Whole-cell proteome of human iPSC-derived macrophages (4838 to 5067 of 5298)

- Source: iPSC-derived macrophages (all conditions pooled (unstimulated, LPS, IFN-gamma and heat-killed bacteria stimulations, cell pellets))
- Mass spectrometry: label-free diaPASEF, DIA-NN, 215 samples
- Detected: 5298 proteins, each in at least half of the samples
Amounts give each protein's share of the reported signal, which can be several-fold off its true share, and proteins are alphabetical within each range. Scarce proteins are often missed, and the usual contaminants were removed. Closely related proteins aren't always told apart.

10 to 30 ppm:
- Protein AATF (AATF)
- Alpha/beta hydrolase domain-containing protein 17B (ABHD17B)
- Tyrosine-protein kinase ABL1 (ABL1)
- Protein argonaute-2 (AGO2)
- Anoctamin-10 (ANO10)
- E3 ubiquitin-protein ligase ARIH1 (ARIH1)
- Probable phospholipid-transporting ATPase IIB (ATP9B)
- Coiled-coil domain-containing protein 90B, mitochondrial (CCDC90B)
- Hsp90 co-chaperone Cdc37-like 1 (CDC37L1)
- Cyclin-dependent kinase 19 (CDK19)
- Phosphatidate cytidylyltransferase 2 (CDS2)
- CCAAT/enhancer-binding protein zeta (CEBPZ)
- Centrosomal protein of 135 kDa (CEP135)
- Centrin-2 (CETN2)
- Cyclic GMP-AMP synthase (CGAS)
- H(+)/Cl(-) exchange transporter 6 (CLCN6)
- Coilin (COIL)
- Collagen alpha-1(III) chain (COL3A1)
- COMM domain-containing protein 6 (COMMD6)
- Protein disulfide isomerase CRELD1 (CRELD1)
- Casein kinase I isoform gamma-3 (CSNK1G3)
- Catenin beta-1 (CTNNB1)
- Protein CUSTOS (CUSTOS)
- Pre-mRNA-splicing factor CWC22 homolog (CWC22)
- ATP-dependent RNA helicase DDX54 (DDX54)
- Diacylglycerol O-acyltransferase 1 (DGAT1)
- Dedicator of cytokinesis protein 5 (DOCK5)
- Probable E3 ubiquitin-protein ligase DTX2 (DTX2)
- Elongator complex protein 4 (ELP4)
- Epsin-2 (EPN2)
- ESF1 homolog (ESF1)
- Tumor necrosis factor receptor superfamily member 6 (FAS)
- F-box/LRR-repeat protein 18 (FBXL18)
- F-box only protein 30 (FBXO30)
- L-fucose kinase (FCSK)
- Filamin A-interacting protein 1-like (FILIP1L)
- Fragile X messenger ribonucleoprotein 1 (FMR1)
- Glutamine--fructose-6-phosphate aminotransferase [isomerizing] 2 (GFPT2)
- Guanine nucleotide-binding protein subunit beta-like protein 1 (GNB1L)
- tRNA-queuosine alpha-mannosyltransferase (GTDC1)
- General transcription factor 3C polypeptide 4 (GTF3C4)
- Glucoside xylosyltransferase 1 (GXYLT1)
- E3 ubiquitin-protein ligase HACE1 (HACE1)
- Polyamine deacetylase HDAC10 (HDAC10)
- Putative heat shock protein HSP 90-beta 4 (HSP90AB4P)
- Islet cell autoantigen 1 (ICA1)
- Interleukin-18 (IL18)
- Inositol polyphosphate 1-phosphatase (INPP1)
- Importin-13 (IPO13)
- Interleukin-1 receptor-associated kinase 1 (IRAK1)
- Kinesin light chain 2 (KLC2)
- Kelch domain-containing protein 4 (KLHDC4)
- Galectin-12 (LGALS12)
- Protein lin-28 homolog B (LIN28B)
- Putative uncharacterized protein encoded by LINC02915 (LINC02915)
- VIP36-like protein (LMAN2L)
- Lon protease homolog 2, peroxisomal (LONP2)
- U6 snRNA-associated Sm-like protein LSm8 (LSM8)
- Mediator of RNA polymerase II transcription subunit 24 (MED24)
- Calcium uptake protein 2, mitochondrial (MICU2)
- DNA mismatch repair protein Mlh1 (MLH1)
- Myosin phosphatase Rho-interacting protein (MPRIP)
- rRNA methyltransferase 3, mitochondrial (MRM3)
- Large ribosomal subunit protein mL49 (MRPL49)
- RNA-binding protein Musashi homolog 2 (MSI2)
- Protein misato homolog 1 (MSTO1)
- Metal regulatory transcription factor 1 (MTF1)
- Myosin light chain 6B (MYL6B)
- Myosin regulatory light polypeptide 9 (MYL9)
- E3 ubiquitin-protein ligase NEDD4 (NEDD4)
- NF-kappa-B-activating protein (NKAP)
- Nocturnin (NOCT)
- 28S rRNA (cytosine-C(5))-methyltransferase (NSUN5)
- Oxysterol-binding protein-related protein 2 (OSBPL2)
- Oxysterol-binding protein-related protein 6 (OSBPL6)
- Poly(ADP-ribose) glycohydrolase (PARG)
- mRNA (2'-O-methyladenosine-N(6)-)-methyltransferase (PCIF1)
- Inactive tyrosine-protein kinase PEAK1 (PEAK1)
- Urokinase-type plasminogen activator (PLAU)
- Pleckstrin homology domain-containing family B member 2 (PLEKHB2)
- GDP-fucose protein O-fucosyltransferase 2 (POFUT2)
- DNA-directed RNA polymerases I, II, and III subunit RPABC3 (POLR2H)
- DNA-directed RNA polymerase II subunit GRINL1A (POLR2M)
- Peptidylprolyl isomerase domain and WD repeat-containing protein 1 (PPWD1)
- Queuine tRNA-ribosyltransferase accessory subunit 2 (QTRT2)
- RAS guanyl-releasing protein 4 (RASGRP4)
- Putative RNA-binding protein 15B (RBM15B)
- RNA-binding motif protein, X-linked 2 (RBMX2)
- RNA 3'-terminal phosphate cyclase-like protein (RCL1)
- Receptor expression-enhancing protein 3 (REEP3)
- Regulator of G-protein signaling 12 (RGS12)
- RNA polymerase II-associated protein 1 (RPAP1)
- Ribonuclease P protein subunit p40 (RPP40)
- Sentrin-specific protease 3 (SENP3)
- Shiftless antiviral inhibitor of ribosomal frameshifting protein (SHFL)
- NAD-dependent protein deacetylase sirtuin-3, mitochondrial (SIRT3)
- Natural resistance-associated macrophage protein 2 (SLC11A2)
- Sodium-independent sulfate anion transporter (SLC26A11)
- Large neutral amino acids transporter small subunit 2 (SLC7A8)
- Sp110 nuclear body protein (SP110)
- Serum response factor-binding protein 1 (SRFBP1)
- StAR-related lipid transfer protein 7, mitochondrial (STARD7)
- Pre-mRNA-splicing factor SYF2 (SYF2)
- Synaptotagmin-6 (SYT6)
- Transcription initiation factor TFIID subunit 3 (TAF3)
- Transcription initiation factor TFIID subunit 6 (TAF6)
- Transcription initiation factor TFIID subunit 7 (TAF7)
- Tudor domain-containing protein 3 (TDRD3)
- Threonine synthase-like 1 (THNSL1)
- Transmembrane 6 superfamily member 1 (TM6SF1)
- Transmembrane emp24 domain-containing protein 1 (TMED1)
- Protein kish-A (TMEM167A)
- Transmembrane protein 256 (TMEM256)
- Tumor necrosis factor receptor superfamily member 1B (TNFRSF1B)
- Activated CDC42 kinase 1 (TNK2)
- TNF receptor-associated factor 6 (TRAF6)
- E3 ubiquitin-protein ligase TRIM32 (TRIM32)
- Pseudouridylate synthase TRUB1 (TRUB1)
- Tetratricopeptide repeat protein 17 (TTC17)
- TELO2-interacting protein 1 homolog (TTI1)
- Ubiquitin-like protein 3 (UBL3)
- Ubiquinol-cytochrome c reductase complex assembly factor 1 (UQCC1)
- Ubiquitin carboxyl-terminal hydrolase 11 (USP11)
- Ubl carboxyl-terminal hydrolase 18 (USP18)
- Splicing factor YJU2 (YJU2)
- E3 SUMO-protein ligase ZBED1 (ZBED1)
- Zinc finger matrin-type protein 2 (ZMAT2)
- Zinc finger protein 428 (ZNF428)
- Zinc finger protein 787 (ZNF787)

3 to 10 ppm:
- Adenylate cyclase type 7 (ADCY7)
- AF4/FMR2 family member 4 (AFF4)
- A-kinase anchor protein 9 (AKAP9)
- E3 ubiquitin-protein ligase AMFR (AMFR)
- Argininosuccinate synthase (ASS1)
- ATP synthase peripheral stalk subunit F6, mitochondrial (ATP5PF)
- Zinc-alpha-2-glycoprotein (AZGP1)
- Bromodomain-containing protein 1 (BRD1)
- Protein Njmu-R1 (C17orf75)
- Uncharacterized protein C3orf38 (C3orf38)
- Splicing factor Cactin (CACTIN)
- C-C chemokine receptor type 1 (CCR1)
- CD109 antigen (CD109)
- CASP8 and FADD-like apoptosis regulator (CFLAR)
- Chromodomain-helicase-DNA-binding protein 1 (CHD1)
- Citron Rho-interacting kinase (CIT)
- COX assembly mitochondrial protein homolog (CMC1)
- CCR4-NOT transcription complex subunit 8 (CNOT8)
- Cytochrome c oxidase assembly factor 1 homolog (COA1)
- Collagen alpha-1(I) chain (COL1A1)
- Ubiquinone biosynthesis protein COQ9, mitochondrial (COQ9)
- Deoxyhypusine synthase (DHPS)
- Divergent protein kinase domain 2A (DIPK2A)
- Protein Dr1 (DR1)
- Transcription factor E2F4 (E2F4)
- Eukaryotic translation initiation factor 4E transporter (EIF4ENIF1)
- RNA polymerase II elongation factor ELL (ELL)
- Very long chain fatty acid elongase 5 (ELOVL5)
- E1A-binding protein p400 (EP400)
- Protein FAM98C (FAM98C)
- Polypeptide N-acetylgalactosaminyltransferase 6 (GALNT6)
- GAS2-like protein 3 (GAS2L3)
- Glutamyl-tRNA(Gln) amidotransferase subunit B, mitochondrial (GATB)
- Golgin subfamily A member 1 (GOLGA1)
- GRAM domain-containing protein 2B (GRAMD2B)
- General transcription factor IIE subunit 1 (GTF2E1)
- Histone deacetylase 3 (HDAC3)
- Non-histone chromosomal protein HMG-14 (HMGN1)
- HSPB1-associated protein 1 (HSPBAP1)
- INO80 complex subunit E (INO80E)
- Integrator complex subunit 10 (INTS10)
- Integrator complex subunit 12 (INTS12)
- Integrator complex subunit 5 (INTS5)
- Integrator complex subunit 6 (INTS6)
- Integrator complex subunit 7 (INTS7)
- Integrin beta-8 (ITGB8)
- Volume-regulated anion channel subunit LRRC8A (LRRC8A)
- Volume-regulated anion channel subunit LRRC8C (LRRC8C)
- Target of rapamycin complex subunit LST8 (MLST8)
- Mortality factor 4-like protein 1 (MORF4L1)
- Phosphatidylinositol-3,5-bisphosphate 3-phosphatase MTMR2 (MTMR2)
- Neuron navigator 1 (NAV1)
- Bifunctional heparan sulfate N-deacetylase/N-sulfotransferase 1 (NDST1)
- Nuclear factor related to kappa-B-binding protein (NFRKB)
- NK-tumor recognition protein (NKTR)
- Nucleolar complex protein 3 homolog (NOC3L)
- Polynucleotide 5'-hydroxyl-kinase NOL9 (NOL9)
- Nucleoplasmin-3 (NPM3)
- Prolyl 3-hydroxylase 2 (P3H2)
- Pericentrin (PCNT)
- PDZ and LIM domain protein 1 (PDLIM1)
- Lysine-specific demethylase PHF2 (PHF2)
- RNA-binding protein PNO1 (PNO1)
- Pogo transposable element with ZNF domain (POGZ)
- POU domain, class 2, transcription factor 1 (POU2F1)
- Mitochondrial ribonuclease P catalytic subunit (PRORP)
- Rap guanine nucleotide exchange factor 2 (RAPGEF2)
- RNA binding motif protein, X-linked-like-1 (RBMXL1)
- Replication factor C subunit 3 (RFC3)
- Ral guanine nucleotide dissociation stimulator-like 1 (RGL1)
- Ribonuclease pancreatic (RNASE1)
- E3 ubiquitin-protein ligase NRDP1 (RNF41)
- Protein rogdi homolog (ROGDI)
- Active regulator of SIRT1 (RPS19BP1)
- Ribosomal RNA-processing protein 7 homolog A (RRP7A)
- Sterile alpha motif domain-containing protein 1 (SAMD1)
- Histone deacetylase complex subunit SAP30 (SAP30)
- Vesicle-trafficking protein SEC22a (SEC22A)
- Src-like-adapter (SLA)
- Cyclic GMP-AMP phosphodiesterase SMPDL3A (SMPDL3A)
- Cohesin subunit SA-1 (STAG1)
- Dimethyladenosine transferase 2, mitochondrial (TFB2M)
- Transcription factor E3 (TFE3)
- Thrombospondin-4 (THBS4)
- Protein lifeguard 3 (TMBIM1)
- Tumor necrosis factor (TNF)
- tRNA (guanine(10)-N(2))-methyltransferase TRMT11 (TRMT11)
- Transformation/transcription domain-associated protein (TRRAP)
- Tetratricopeptide repeat protein 5 (TTC5)
- TELO2-interacting protein 2 (TTI2)
- Thioredoxin, mitochondrial (TXN2)
- Thioredoxin domain-containing protein 15 (TXNDC15)
- E3 ubiquitin-protein ligase UBR5 (UBR5)
- RING finger protein unkempt homolog (UNK)
- U3 small nucleolar RNA-associated protein 6 homolog (UTP6)
- WD repeat domain phosphoinositide-interacting protein 4 (WDR45)
- WD repeat-containing protein 46 (WDR46)
- tRNA (34-2'-O)-methyltransferase regulator WDR6 (WDR6)
- YEATS domain-containing protein 2 (YEATS2)
- Zinc finger CCCH-type with G patch domain-containing protein (ZGPAT)
- Zinc finger protein 318 (ZNF318)